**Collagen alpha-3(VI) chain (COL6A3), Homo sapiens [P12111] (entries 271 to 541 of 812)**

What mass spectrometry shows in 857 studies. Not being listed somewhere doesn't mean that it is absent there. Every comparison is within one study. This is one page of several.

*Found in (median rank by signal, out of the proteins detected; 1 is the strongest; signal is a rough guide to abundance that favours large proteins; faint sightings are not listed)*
mammary xenograft tumor (Homo sapiens with Mus musculus): rank 620 of 8100 (1 study)
synovial fluid: rank 140 of 400 (2 studies, 110 to 170)
right ventricle myocardium: rank 350 of 2600 (1 study)
cholangiocytes: rank 610 of 7500 (1 study)
Hep3B2.1-7 cells: rank 580 of 6600 (1 study)
placenta: rank 280 of 1500 (2 studies, 87 to 470)
BeWo b30 cells: rank 470 of 4000 (1 study)
urine: rank 230 of 970 (13 studies, middle half 170 to 300)
testicular peritubular cells: rank 390 of 2600 (2 studies, 360 to 420)
surgical drain fluid: rank 320 of 1700 (1 study)
2102Ep cells: rank 440 of 3200 (1 study)
prostate tumor xenograft: rank 300 of 1500 (1 study)
gastric tumor tissue: rank 300 of 1500 (1 study)
hepatic stellate cells: rank 650 of 6400 (1 study)
prefrontal cortex: rank 760 of 8500 (1 study)
pancreatic stroma: rank 370 of 2000 (1 study)
esophageal epithelium: rank 420 of 2500 (1 study)
jaw bone: rank 120 of 190 (1 study)
astrocytes (Homo sapiens with Human immunodeficiency virus 1 with Severe acute respiratory syndrome coronavirus 2): rank 640 of 5600 (1 study)
iPSC-derived podocytes: rank 500 of 3400 (1 study)
SUM159PT cells: rank 660 of 5600 (6 studies, 200 to 3800)
dermal interstitial fluid: rank 320 of 1300 (1 study)
menstrual blood-derived mesenchymal stem cells: rank 320 of 1300 (1 study)
DKFZ-BT40 cells: rank 680 of 5600 (1 study)
brain: rank 660 of 5100 (3 studies, 300 to 710)
myotubes: rank 570 of 3700 (2 studies, 240 to 900)
cardiac fibroblasts: rank 540 of 3200 (2 studies, 35 to 1000)
liver endothelial cells: rank 890 of 8400 (1 study)
cerebrospinal fluid: rank 280 of 780 (25 studies, middle half 220 to 380)
cerebral organoids: rank 790 of 6100 (5 studies, 350 to 2800)
astrocytes (Homo sapiens with Severe acute respiratory syndrome coronavirus 2): rank 770 of 5600 (1 study)
blood serum: rank 220 of 460 (6 studies, 200 to 330)
BT40 cells: rank 710 of 4600 (1 study)
SNU-387 cells: rank 840 of 6300 (2 studies, 630 to 1000)
astrocytes: rank 790 of 5600 (1 study)
HPNE cells: rank 760 of 4900 (1 study)
drain fluid: rank 420 of 1500 (1 study)
white matter: rank 700 of 3600 (3 studies, 430 to 1200)
endometrial stromal cells: rank 420 of 1300 (1 study)
hippocampus: rank 770 of 4100 (2 studies, 580 to 960)
brainstem: rank 760 of 4000 (1 study)
LPS141 cells: rank 990 of 6600 (1 study)
blood plasma: rank 280 of 530 (16 studies, middle half 240 to 320)
testis: rank 940 of 5700 (1 study)
RH36 cells: rank 840 of 4300 (1 study)
choroid plexus organoids: rank 1000 of 6300 (1 study)
pancreatic β-like cell spheroids: rank 640 of 2400 (1 study)
lung airway cells: rank 520 of 1500 (1 study)
mural thrombus: rank 570 of 1700 (1 study)
DAOY cells: rank 1100 of 5900 (2 studies, 570 to 1500)
colon organoids: rank 1200 of 7500 (1 study)
Merkel cell carcinoma xenograft tumor (Homo sapiens with Mus musculus): rank 1400 of 11000 (1 study)
aqueous humor: rank 390 of 780 (5 studies, 210 to 450)
substantia nigra: rank 1000 of 5200 (1 study)
HFE cells: rank 580 of 1700 (1 study)
thrombus: rank 690 of 2300 (1 study)
tumor interstitial fluid: rank 560 of 1400 (2 studies, 360 to 760)
myoblasts: rank 900 of 3400 (1 study)
cerebellar cortex: rank 520 of 1100 (2 studies, 330 to 720)
feces: rank 390 of 610 (1 study)
myoblasts (Homo sapiens with Zika virus): rank 910 of 3300 (1 study)
exocrine pancreas: rank 1300 of 5800 (2 studies, 99 to 2400)
786-O cells: rank 560 of 1100 (2 studies, 110 to 1000)
CHP-212 cells: rank 770 of 1900 (1 study)
DKFZ-BT66 cells: rank 1300 of 5700 (1 study)
liver microtissues: rank 650 of 1300 (1 study)
LN-18 cells: rank 870 of 2300 (1 study)
iPSC-derived midbrain progenitor cells: rank 1500 of 6700 (1 study)
neural stem cells: rank 1700 of 8400 (2 studies, 1600 to 1800)
cardiac organoids: rank 1400 of 5200 (2 studies, 1200 to 1600)
CD4+CCR6+ T cells: rank 1400 of 5000 (1 study)
SUIT-2 cells: rank 940 of 2300 (2 studies, 660 to 1200)
AC16 cells: rank 1600 of 6500 (2 studies, 1500 to 1800)
cerebellar white matter: rank 620 of 890 (1 study)
iPSC-derived macrophages: rank 2000 of 9100 (1 study)
iPSC-derived astrocytes: rank 1800 of 6900 (3 studies, 220 to 3400)
blood platelets: rank 1400 of 4100 (1 study)
motor cortex: rank 1200 of 3000 (1 study)
uterine fluid: rank 1100 of 2400 (1 study)
dorsolateral prefrontal cortex: rank 1200 of 2800 (1 study)
HT-1080 cells: rank 1500 of 5000 (5 studies, 140 to 2400)
iPSC-derived endothelial cells: rank 1800 of 6700 (1 study)
143B cells: rank 1500 of 4500 (1 study)
PEO1 cells: rank 1700 of 6300 (1 study)
exocrine pancreas parenchyma: rank 1100 of 2500 (1 study)
cerebral cortex: rank 1700 of 5600 (3 studies, 480 to 4000)
SK-MEL-28 cells: rank 2500 of 11000 (1 study)
OV231 cells: rank 2000 of 7200 (1 study)
hepatocyte spheroids: rank 1400 of 3400 (2 studies, 1100 to 1800)
bronchoalveolar lavage fluid: rank 1400 of 3300 (2 studies, 450 to 2400)
entorhinal cortex: rank 1700 of 4800 (1 study)
granulosa cells: rank 1600 of 4000 (4 studies, 1300 to 1900)
frontal lobe: rank 1400 of 3000 (1 study)
frontal cortex: rank 1600 of 3700 (4 studies, 450 to 4400)
monocyte-derived macrophages: rank 1900 of 4500 (2 studies, 1200 to 2500)
A2780 cells: rank 1900 of 4900 (3 studies, 630 to 2300)
hCMEC/D3 cells: rank 1600 of 3200 (1 study)
K029A cells: rank 2200 of 6300 (1 study)
lung endothelial cells: rank 2600 of 8500 (1 study)
pancreatic stellate cells: rank 1800 of 4200 (1 study)
gingival crevicular fluid (Homo sapiens with microbial community): rank 1400 of 2500 (1 study)
hepatocytes: rank 1800 of 4100 (5 studies, 910 to 2100)
iPSC-derived cardiomyocytes: rank 2300 of 6300 (2 studies, 400 to 4100)
iPSC-derived midbrain dopaminergic neurons: rank 2400 of 6800 (2 studies, 95 to 4700)
cancer-associated fibroblasts: rank 2400 of 6700 (2 studies, 7 to 4800)
diffuse intrinsic pontine glioma cells: rank 1800 of 3800 (1 study)
HepaRG cells: rank 1300 of 1800 (1 study)
LX-2 cells: rank 2600 of 7300 (2 studies, 2300 to 2800)
MDA-MB-468 cells: rank 3300 of 11000 (1 study)
ES-2 cells: rank 2200 of 4800 (1 study)
Purkinje cells: rank 1800 of 3400 (1 study)
temporal cortex: rank 2200 of 4800 (2 studies, 1600 to 2800)
pancreatic duct-like organoids: rank 2200 of 4200 (1 study)
MDA-MB-231 cells: rank 2500 of 5500 (6 studies, 1200 to 4000)
monocytes: rank 2100 of 3900 (1 study)
brainstem organoids: rank 1900 of 3000 (1 study)
HCCLM3 cells: rank 2700 of 5800 (1 study)
OVCAR-3 cells: rank 3000 of 7300 (1 study)
skin-derived mast cells: rank 2300 of 4100 (1 study)
NIH:OVCAR-3 cells: rank 2600 of 4900 (1 study)
low-grade serous ovarian carcinoma cell lines: rank 2800 of 5500 (1 study)
stratum corneum: rank 2300 of 3500 (1 study)
platelets: rank 2200 of 3100 (1 study)
cancer cell lines: rank 3400 of 7300 (1 study)
stem cell-derived islets: rank 2700 of 4700 (1 study)
organotypic epidermis: rank 3300 of 6700 (1 study)
LS180 cells: rank 4200 of 11000 (1 study)
HUVEC: rank 3500 of 7700 (2 studies, 2400 to 4700)
SK-N-SH cells (Homo sapiens with Severe acute respiratory syndrome coronavirus 2): rank 2800 of 4600 (1 study)
SH-SY5Y cells: rank 3900 of 8700 (3 studies, 1800 to 5400)
U2OS cells: rank 3700 of 7400 (3 studies, 3400 to 5200)
JHOC-5 cells: rank 3000 of 5100 (1 study)
iPSC-derived cardiac cells: rank 3900 of 6800 (1 study)
THP-1 macrophages: rank 3400 of 5100 (2 studies, 2100 to 4700)
enteroids: rank 3900 of 6300 (1 study)
cardiac endothelial cells: rank 4500 of 8400 (1 study)
AML cells: rank 3900 of 6000 (1 study)
OV81.2 cells: rank 4300 of 7200 (1 study)
renal proximal tubular epithelial cells: rank 4000 of 6400 (1 study)
renal proximal tubular epithelial cells (Homo sapiens with BK polyomavirus): rank 4200 of 6400 (1 study)
luminal progenitor cells: rank 4000 of 5800 (1 study)
skin organoid epidermis: rank 4500 of 7100 (1 study)
aortic endothelial cells: rank 5000 of 8600 (1 study)
brain endothelial cells: rank 5100 of 8500 (1 study)
KYSE-270 cells: rank 5000 of 8300 (1 study)
SW620 cells: rank 4800 of 7200 (1 study)
kidney endothelial cells: rank 5200 of 8500 (1 study)
endothelial colony forming cells: rank 5200 of 8300 (1 study)
induced pluripotent stem cells: rank 5100 of 8100 (3 studies, 5000 to 5700)
HT-29 cells: rank 4700 of 6800 (1 study)
THP-1 macrophages (Homo sapiens with Vaccinia virus): rank 5000 of 7200 (1 study)
lymphoma cell lines: rank 5700 of 9100 (1 study)
gastric cancer cell lines: rank 5200 of 7500 (1 study)
KCNR cells: rank 5900 of 8700 (1 study)
SW1463 cells: rank 5900 of 8600 (1 study)

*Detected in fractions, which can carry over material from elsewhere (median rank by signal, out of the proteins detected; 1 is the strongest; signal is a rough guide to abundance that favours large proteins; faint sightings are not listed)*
metastatic melanoma tissue, extracellular vesicles: rank 2 of 6000 (1 study)
adipocytes, extracellular vesicles: rank 1 of 920 (1 study)
NCI-H358 cells in decellularized lung scaffold, extracellular matrix extract (Homo sapiens with Rattus norvegicus): rank 2 of 3000 (1 study)
omentum, extracellular matrix: rank 1 of 730 (1 study)
trophectoderm stem cells, extracellular vesicles: rank 2 of 2300 (1 study)
LN-18 cells, culture medium: rank 1 of 510 (1 study)
lung scaffold, decellularized extracellular matrix: rank 1 of 480 (1 study)
T98G cells, culture medium: rank 1 of 450 (1 study)
IMR-90 cells, lysosomes: rank 2 of 1300 (1 study)
lung, extracellular matrix: rank 1 of 320 (1 study)
breast fibroblasts, extracellular vesicles: rank 2 of 1100 (1 study)
placenta, extracellular matrix: rank 2 of 1100 (1 study)
ovary, extracellular matrix-enriched fraction: rank 1 of 220 (1 study)
WI-26 fibroblasts, culture medium: rank 3 of 2000 (1 study)
left ventricle, extracellular matrix: rank 1 of 190 (1 study)
fibroblasts, organelles: rank 6 of 6700 (1 study)
dermis, salt-extractable matrix: rank 2 of 640 (1 study)
fibroblasts, organelles (Homo sapiens with Murine respirovirus): rank 7 of 6700 (1 study)
fallopian tube, extracellular matrix-enriched fraction: rank 1 of 120 (1 study)
SUIT-2 cells, culture medium: rank 4 of 1900 (1 study)
iPSC-derived cardiac fibroblast matrix, decellularized extracellular matrix: rank 7 of 5700 (1 study)
fimbria, extracellular matrix-enriched fraction: rank 1 of 110 (1 study)
carotid atherosclerotic plaque, extracellular vesicles: rank 3 of 980 (2 studies, 1 to 5)
palmar fascia, decellularized extracellular matrix: rank 2 of 430 (1 study)
Achilles tendon, interfascicular matrix: rank 1 of 95 (1 study)
lung fibroblasts, extracellular matrix: rank 3 of 850 (1 study)
skin, cellular extract: rank 4 of 1500 (1 study)
dermal fibroblasts, extracellular matrix: rank 4 of 1400 (1 study)
brain tumor, extracellular matrix: rank 2 of 340 (1 study)
adipose-derived stem cells, culture medium: rank 3 of 700 (1 study)
skin, soluble ECM extract: rank 3 of 700 (1 study)
angular gyrus, sarkosyl-insoluble fraction: rank 10 of 7500 (1 study)
engineered vascular tissue, ECM-enriched extract (guanidine): rank 11 of 7800 (1 study)
brain microvessels, microvessels: rank 5 of 1600 (1 study)
dental pulp stem cells, culture medium: rank 6 of 2300 (1 study)
Achilles tendon, fascicles: rank 1 of 59 (1 study)
skin fibroblasts, extracellular vesicles: rank 3 of 520 (1 study)
aortic valve, extracellular vesicles: rank 4 of 900 (1 study)
fibroblasts, nucleus (Homo sapiens with Murine respirovirus): rank 11 of 6600 (1 study)
fibroblasts, nucleus: rank 11 of 6600 (1 study)
aortic valve, core matrisome extract: rank 4 of 740 (1 study)
ASC52telo cells, extracellular vesicles: rank 9 of 3700 (1 study)
adipocytes, mitochondria: rank 7 of 2000 (1 study)
endometrial stromal cells, culture medium: rank 4 of 620 (1 study)
palmar fascia, culture medium: rank 2 of 140 (1 study)
dermis, guanidine-extractable matrix: rank 2 of 140 (1 study)
vascular smooth muscle cells, extracellular matrix: rank 4 of 480 (1 study)
LN-308 cells, culture medium: rank 6 of 1100 (1 study)
anterior tibialis tendon, interfascicular matrix: rank 2 of 110 (1 study)
cerebral cortex, microvessels: rank 15 of 6100 (1 study)
adipocytes, culture medium: rank 8 of 1600 (1 study)
stromal vascular fraction, extracellular vesicles: rank 4 of 390 (1 study)
adipose-derived mesenchymal stem cells, extracellular vesicles: rank 1 of 21 (1 study)
osteochondral explant culture medium, culture medium: rank 5 of 450 (1 study)
stem cells from human exfoliated deciduous teeth, culture medium: rank 11 of 2100 (1 study)
IMR-90 cells, culture medium: rank 4 of 270 (1 study)
dermal fibroblasts, microfibrils: rank 4 of 270 (1 study)
cardiac progenitor cells, extracellular vesicles: rank 8 of 960 (2 studies, 1 to 16)
vascular smooth muscle cells, extracellular vesicles: rank 14 of 2300 (2 studies, 1 to 27)
breast, extracellular matrix: rank 7 of 540 (1 study)
cerebellum, extracellular matrix: rank 6 of 390 (1 study)
lung, insoluble fraction: rank 12 of 1400 (1 study)
glomerulus, extracellular matrix-enriched fraction: rank 11 of 1100 (1 study)
MRC-5 cells, extracellular vesicles: rank 10 of 860 (2 studies, 5 to 15)
mesenchymal stromal cells, extracellular vesicles: rank 17 of 2200 (1 study)
mesenchymal stem cells, culture medium: rank 12 of 950 (1 study)
aorta, heparin cation exchange peak: rank 18 of 1900 (1 study)
kidney organoids, extracellular matrix: rank 25 of 3500 (1 study)
aorta, whole extract: rank 16 of 1200 (1 study)
amniotic mesenchymal stem cells, culture medium: rank 15 of 970 (1 study)
hippocampus, extracellular matrix: rank 11 of 500 (1 study)
bone marrow mesenchymal stromal cells, culture medium: rank 17 of 1100 (2 studies, 16 to 18)
fibroblasts, culture medium: rank 16 of 970 (2 studies, 3 to 29)
PC-3 cells, extracellular vesicles: rank 14 of 670 (1 study)
liver, low-speed pellet: rank 33 of 3600 (1 study)
anterior tibialis tendon, fascicles: rank 5 of 78 (1 study)
trophectoderm stem cells, cell surface: rank 18 of 1000 (1 study)
prefrontal cortex, extracellular matrix: rank 12 of 350 (1 study)
adipose-derived mesenchymal stromal cells, culture medium: rank 20 of 870 (4 studies, 9 to 27)
medulloblastoma cell lines, extracellular vesicles: rank 10 of 180 (1 study)
skin, amyloid fibril extract: rank 32 of 1900 (1 study)
U-87 MG cells, extracellular vesicles: rank 11 of 210 (1 study)
kidney tubulointerstitium, extracellular matrix-enriched fraction: rank 30 of 1500 (1 study)
pancreatic stellate cells, culture medium: rank 36 of 2100 (1 study)
breast adipose tissue, extracellular vesicles: rank 39 of 2300 (1 study)
cancer-associated fibroblasts, culture medium: rank 40 of 2300 (2 studies, 2 to 77)
HFFF-TERT fibroblasts, cell surface: rank 38 of 1900 (2 studies, 1 to 74)
fibroblasts, mitochondria: rank 43 of 2300 (1 study)
bone marrow mesenchymal stem cells, culture medium: rank 25 of 760 (2 studies, 14 to 36)
HPDE cells, culture medium: rank 41 of 2000 (1 study)
placental mesenchymal stromal cells, extracellular vesicles: rank 29 of 880 (1 study)
spinal cord, insoluble fraction: rank 27 of 690 (1 study)
dermal fibroblasts, culture medium: rank 25 of 540 (3 studies, 12 to 30)
stomach, ultrafiltrate below 10 kDa: rank 47 of 1700 (1 study)
trophectoderm stem cells, nanovesicles: rank 52 of 2100 (1 study)
articular cartilage explants, culture medium: rank 25 of 460 (1 study)
musculoskeletal amyloidoma, Congo red-positive regions: rank 19 of 260 (1 study)
adipose-derived mesenchymal stem cells, culture medium: rank 20 of 270 (1 study)
amniotic fluid, depleted of abundant proteins (Homo sapiens with Human cytomegalovirus): rank 40 of 960 (1 study)
cancer-associated myofibroblasts, culture medium: rank 42 of 1000 (1 study)
cerebrospinal fluid, extracellular vesicles: rank 52 of 1300 (1 study)
aorta, anion exchange late peak: rank 53 of 1200 (1 study)
HS-5 cells, culture medium: rank 69 of 1900 (1 study)
lung, soluble fraction: rank 81 of 2300 (1 study)
stomach, ultrafiltrate fraction (<10 kDa): rank 39 of 410 (1 study)
parietal cortex, extracellular matrix: rank 47 of 590 (1 study)
HF-TERT fibroblasts, cell surface (Homo sapiens with human cytomegalovirus): rank 81 of 1700 (1 study)
foreskin fibroblasts, nucleus: rank 130 of 4500 (1 study)
engineered vascular tissue, soluble extract: rank 180 of 8100 (1 study)
MCF-12F cells, mitochondria: rank 94 of 2100 (1 study)
virions (Human betaherpesvirus 5 with Homo sapiens): rank 110 of 2300 (2 studies, 58 to 150)
HEp3 xenograft tumor, extracellular matrix (Homo sapiens with Mus musculus): rank 32 of 180 (1 study)
Brodmann area 39 cortex, sarkosyl-insoluble fraction: rank 87 of 1200 (1 study)
aorta, anion exchange early peak: rank 86 of 1200 (1 study)
leukocyte- and platelet-rich fibrin, culture medium: rank 77 of 900 (1 study)
MIA PaCa-2 cells, culture medium: rank 110 of 1900 (2 studies, 95 to 130)